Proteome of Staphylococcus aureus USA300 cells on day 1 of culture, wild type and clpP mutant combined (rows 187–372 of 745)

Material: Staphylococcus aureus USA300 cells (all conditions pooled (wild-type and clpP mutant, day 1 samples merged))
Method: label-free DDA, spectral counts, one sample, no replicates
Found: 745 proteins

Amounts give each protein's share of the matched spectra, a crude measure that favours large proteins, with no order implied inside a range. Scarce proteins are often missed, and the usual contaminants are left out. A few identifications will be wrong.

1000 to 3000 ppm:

| Gene | Name |
| --- | --- |
| A0A0D6HVI7 | Putative phosphoesterase ACR79_04485 |
| ACR79_04775 | NADH-dependent flavin oxidoreductase |
| ACR79_07955 | Activator of Hsp90 ATPase 1 family protein |
| ACR79_10190 | Polyisoprenoid-binding protein |
| aroX | 3-deoxy-7-phosphoheptulonate synthase |
| AS572_04045 | 3-oxoacyl-[acyl-carrier-protein] synthase 2 |
| chdC | Coproheme decarboxylase |
| cmk_1 | Cytidylate kinase |
| curA_1 | Alcohol dehydrogenase |
| D7S40_04850 | Glyoxalase/bleomycin resistance/extradiol dioxygenase family protein |
| D7S40_13385 | Pyrimidine-nucleoside phosphorylase |
| divIVA | Cell division protein DivIVA |
| DQU50_09250 | Probable acetyl-CoA acyltransferase |
| E1948_02165 | Cysteine ABC transporter, substrate-binding protein |
| EIG94_06355 | Pyruvate oxidase |
| EIH03_02930 | ATP-binding cassette domain-containing protein |
| fabG_2 | 3-oxoacyl-[acyl-carrier-protein] reductase |
| femB | Aminoacyltransferase FemB |
| ftnA | Ferritin |
| ftsH | ATP-dependent zinc metalloprotease FtsH |
| ftsY | Signal recognition particle receptor FtsY |
| G6Y24_12300 | Universal stress protein |
| gatA | Glutamyl-tRNA(Gln) amidotransferase subunit A |
| GAY51_10385 | thioredoxin-dependent peroxiredoxin |
| gcvPB | Probable glycine dehydrogenase (decarboxylating) subunit 2 |
| gcvT | Aminomethyltransferase |
| glcK | Glucokinase |
| GO941_11320 | Iron-sulfur cluster carrier protein |
| GQX37_13470 | Probable cysteine desulfurase |
| groES | Co-chaperonin GroES |
| GZ130_01170 | Alpha-keto-acid decarboxylase |
| hemB | Delta-aminolevulinic acid dehydratase |
| hemL1 | Glutamate-1-semialdehyde 2,1-aminomutase 1 |
| hslU | ATP-dependent protease ATPase subunit HslU |
| ilvA_1 | L-threonine dehydratase catabolic TdcB |
| infA | Translation initiation factor IF-1 |
| ispD2 | Ribitol-5-phosphate cytidylyltransferase |
| lctE_2 | L-lactate dehydrogenase |
| ligA | DNA ligase |
| lip2 | Lipase 2 |
| mntC | MntC |
| mtlD_1 | Mannitol-1-phosphate 5-dehydrogenase |
| murZ | UDP-N-acetylglucosamine 1-carboxyvinyltransferase |
| nadE | NH(3)-dependent NAD(+) synthetase |
| nusG | Transcription termination/antitermination protein NusG |
| odhA | 2-oxoglutarate dehydrogenase E1 component |
| ORF283 | D-alanine aminotransferase |
| panB | 3-methyl-2-oxobutanoate hydroxymethyltransferase |
| pepF1_1 | Oligopeptidase F |
| pfs | 5'-methylthioadenosine/S-adenosylhomocysteine nucleosidase |
| psm alpha-1 | Phenol-soluble modulin PSM-alpha-1 |
| psm alpha-4 | Phenol-soluble modulin PSM-alpha-4 |
| ptsH | Phosphocarrier protein HPr |
| purL_1 | Phosphoribosylformylglycinamidine synthase, synthetase subunit |
| purR_1 | PurR: transcription regulator associated with purine metabolism |
| purS | Phosphoribosylformylglycinamidine synthase subunit PurS |
| pyrC | Dihydroorotase |
| qoxB | Quinol oxidase subunit 1 |
| QU38_08200 | tRNA-binding protein |
| QU38_11755 | lipoate--protein ligase |
| rir1 | Ribonucleoside-diphosphate reductase |
| rplM | Large ribosomal subunit protein uL13 |
| rplO | Large ribosomal subunit protein uL15 |
| rplP | Large ribosomal subunit protein uL16 |
| rplW | Large ribosomal subunit protein uL23 |
| rpoE | Probable DNA-directed RNA polymerase subunit delta |
| rpsC | Small ribosomal subunit protein uS3 |
| rpsH | Small ribosomal subunit protein uS8 |
| rpsJ | Small ribosomal subunit protein uS10 |
| rpsK | Small ribosomal subunit protein uS11 |
| rpsQ | Small ribosomal subunit protein uS17 |
| SAMEA70245418_01674 | Probable transcriptional regulatory protein SAMEA70245418_01674 |
| secA | Protein translocase subunit SecA |
| sucD | Succinate--CoA ligase |
| sufB | ABC superfamily ATP binding cassette transporter, membrane protein |
| trmF | tRNA uridine 5-carboxymethylaminomethyl modification enzyme MnmG |
| typA | Large ribosomal subunit assembly factor BipA |
| tyrS | Tyrosine--tRNA ligase |
| ureA | Urease subunit gamma |
| ureC | Urease subunit alpha |
| ybhF_2 | ABC transporter ATP-binding protein |
| yusI | Putative oxidoreductase with thioredoxin domain |

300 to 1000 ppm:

| Gene | Protein |
| --- | --- |
| Ack | Acetate kinase |
| ACR79_01845 | Adenine methyltransferase |
| ACR79_03355 | DAK2 domain-containing protein |
| ACR79_07125 | N-acetylglucosamine-1-phosphate uridyltransferase eukaryotic |
| ACR79_10920 | EVE domain protein |
| ACR79_11400 | Acetyltransferase |
| ADH | Aldehyde-alcohol dehydrogenase |
| ald1 | Alanine dehydrogenase |
| ALDH | Aldehyde dehydrogenase |
| alsS | Acetolactate synthase |
| atpC | ATP synthase epsilon chain |
| BN1321_390017 | Alpha/beta hydrolase fold-3 domain-containing protein |
| cdnD | Cyclic-di-AMP phosphodiesterase |
| crr | PTS system glucose-specific EIIA component |
| cspA | Cold shock protein CspA |
| CV021_01360 | succinate dehydrogenase |
| CV021_11910 | NAD(P)-dependent dehydrogenase |
| D7S40_00145 | D-glycerate dehydrogenase |
| ddl | D-alanine--D-alanine ligase |
| def | Peptide deformylase |
| degP | Serine protease HtrA-like |
| dnaJ | Chaperone protein DnaJ |
| DQU50_05650 | site-specific DNA-methyltransferase (adenine-specific) |
| EIG94_05400 | NAD(P)-dependent oxidoreductase |
| fabD | Malonyl CoA-acyl carrier protein transacylase |
| fbp | Fructose-1,6-bisphosphatase class 3 |
| fdh | D-lactate dehydrogenase |
| fmhB | Lipid II:glycine glycyltransferase |
| folA | Dihydrofolate reductase |
| frr | Ribosome-recycling factor |
| fumC | Fumarate hydratase class II |
| G0004_10060 | Beta-class phenol-soluble modulin |
| G0X15_04450 | Gluconeogenesis factor |
| GAY51_02030 | 5'-nucleotidase, lipoprotein e(P4) family |
| GAY51_04570 | ABC transporter ATP-binding protein |
| gcvH_1 | Glycine cleavage system H protein |
| GO793_04530 | SIS domain-containing protein |
| GQX37_11575 | M42 family metallopeptidase |
| groEL | Chaperonin GroEL |
| gutB_5 | Ribulose-5-phosphate reductase |
| hemC | Porphobilinogen deaminase |
| hld | Delta-hemolysin |
| hly | Alpha-hemolysin |
| iolS | Aldo/keto reductase |
| iucC_2 | Siderophore biosynthesis protein |
| ksgA | Ribosomal RNA small subunit methyltransferase A |
| LB359_01430 | GNAT family N-acetyltransferase |
| LB359_03380 | Aldehyde reductase |
| lepA | Elongation factor 4 |
| lysA_1 | Diaminopimelate decarboxylase |
| mapB | Methionine aminopeptidase |
| mccB | Bifunctional cystathionine gamma-lyase/homocysteine desulfhydrase |
| metK | S-adenosylmethionine synthase |
| murG | UDP-N-acetylglucosamine--N-acetylmuramyl-(pentapeptide) pyrophosphoryl-undecaprenol N-acetylglucosamine transferase |
| mutS | DNA mismatch repair protein MutS |
| NCTC5664_01078 | N-carbamoylsarcosine amidase |
| NCTC5664_03720 | UPF0173 metal-dependent hydrolase NCTC5664_03720 |
| NCTC8317_01642 | General stress protein-like protein |
| odhB | Dihydrolipoyllysine-residue succinyltransferase component of 2-oxoglutarate dehydrogenase complex |
| ORF SE_0110 | Uncharacterized protein ORF SE_0110 |
| parC | DNA topoisomerase 4 subunit A |
| pdxT | Pyridoxal 5'-phosphate synthase subunit PdxT |
| pepT_1 | Peptidase T |
| pheS | Phenylalanine--tRNA ligase alpha subunit |
| pnbA | Carboxylic ester hydrolase |
| ppi | Peptidyl-prolyl cis-trans isomerase |
| prsA | Foldase protein PrsA |
| ptsG_3 | PTS glucose EIICBA component |
| pyrAA | Carbamoyl phosphate synthase small chain |
| pyrE | Orotate phosphoribosyltransferase |
| pyrF | Orotidine 5'-phosphate decarboxylase |
| pyrH | Uridylate kinase |
| QU38_13205 | Aminopeptidase |
| relA | GTP pyrophosphokinase |
| rho_1 | Transcription termination factor Rho |
| ribH | 6,7-dimethyl-8-ribityllumazine synthase |
| rnj | Ribonuclease J |
| rocD | Ornithine aminotransferase |
| rplI | Large ribosomal subunit protein bL9 |
| rplN | Large ribosomal subunit protein uL14 |
| rplT | Large ribosomal subunit protein bL20 |
| rpmC | Large ribosomal subunit protein uL29 |
| rpmE2 | Large ribosomal subunit protein bL31B |
| rpsE | Small ribosomal subunit protein uS5 |
| rpsF | Small ribosomal subunit protein bS6 |
| rpsI | Small ribosomal subunit protein uS9 |
| SAMEA1029528_00613 | EDD, DegV family domain protein |
| sarR | HTH-type transcriptional regulator SarR |
| sigA | RNA polymerase sigma factor SigA |
| sodM | Superoxide dismutase |
| spoVG | Putative septation protein SpoVG |
| spxA_1 | Global transcriptional regulator Spx |
| sufD | Fe-S cluster assembly protein SufD |
| suhB_1 | Inositol monophosphatase |
| TMSFP482_23830 | Putative NAD(P)H nitroreductase |
| ureG | Urease accessory protein UreG |
| ychF | Ribosome-binding ATPase YchF |
| yehR | DUF1307 domain-containing protein |
| yflT | Heat induced stress protein |
| yhfQ_1 | ABC transporter substrate-binding protein |
| yqhY | Uncharacterized protein |
| yutJ | Type II NADH:quinone oxidoreductase |
| yvgN | Aldo/keto reductase |
| ywpJ_2 | ABC superfamily ATP binding cassette transporter, ABC protein |